Title: TG 22:5_36:6

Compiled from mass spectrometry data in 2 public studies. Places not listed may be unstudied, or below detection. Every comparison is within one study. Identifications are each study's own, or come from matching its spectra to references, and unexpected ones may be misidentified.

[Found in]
  liver (Mus musculus) | 1 study
  liver tumor (Mus musculus) | 1 study

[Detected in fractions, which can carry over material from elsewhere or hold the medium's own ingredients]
  SH-SY5Y cells, endolysosomes (Homo sapiens) | 1 study

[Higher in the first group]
  high fat diet vs control diet, both PBS injected [liver of adult male C57BL/6N mice]: 3.9× (n=4)
  tumor vs adjacent liver, high fat diet with diethylnitrosamine [hepatocellular carcinoma tumor tissue of adult male C57BL/6N mice vs liver of adult male C57BL/6N mice]: 3.2× (n=4)